## spag7 (Sperm-associated antigen 7 homolog) in Danio rerio [Q7SYJ9]

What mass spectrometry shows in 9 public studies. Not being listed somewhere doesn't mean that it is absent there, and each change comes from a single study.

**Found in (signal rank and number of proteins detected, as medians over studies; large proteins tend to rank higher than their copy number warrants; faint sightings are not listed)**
retina — rank 280 of 1300 (1 study)
brain — rank 540 of 800 (1 study)
embryo — rank 1600 of 5700 (2 studies, 1300 to 1900)
larval trunk — rank 1700 of 5700 (1 study)
ventricle — rank 1900 of 5000 (1 study)
atrium — rank 2200 of 5300 (1 study)
eye — rank 1600 of 2700 (1 study)
PAC2 cells — rank 2600 of 6400 (1 study)
larva — rank 3600 of 6000 (1 study)

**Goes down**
day 14 (stationary phase) vs day 8 (exponential phase) — zebrafish PAC2 embryonic cell line cultured cells — 1.6× (n=4)
day 28 (late stationary phase) vs day 4 (early exponential phase) — zebrafish PAC2 embryonic cell line cultured cells — 1.9× (n=3)
day 18 (early stationary phase) vs day 7 (mid-exponential phase) — zebrafish PAC2 embryonic cell line cultured cells — 2.1× (n=3)